**PTI, BPTI/Kunitz inhibitor domain-containing protein, Sus scrofa**

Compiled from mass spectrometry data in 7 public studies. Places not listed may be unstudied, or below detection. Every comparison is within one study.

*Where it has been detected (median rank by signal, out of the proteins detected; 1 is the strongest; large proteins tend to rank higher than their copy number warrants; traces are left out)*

sperm; #180 of 1500 (2 studies, 88 to 270)
sperm; #220 of 1700 (1 study)
airway leukocytes; #1000 of 2400 (1 study)
lung; #3000 of 4600 (1 study)
lung; #3600 of 6100 (1 study)

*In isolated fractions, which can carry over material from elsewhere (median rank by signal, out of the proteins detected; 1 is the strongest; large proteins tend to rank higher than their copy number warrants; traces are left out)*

seminal plasma, extracellular vesicles; #100 of 1700 (1 study)

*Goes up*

endpoint after lavage and harmful ventilation vs before injury, in lung biopsies of anaesthetised Yorkshire pigs: 7.6x (n=2)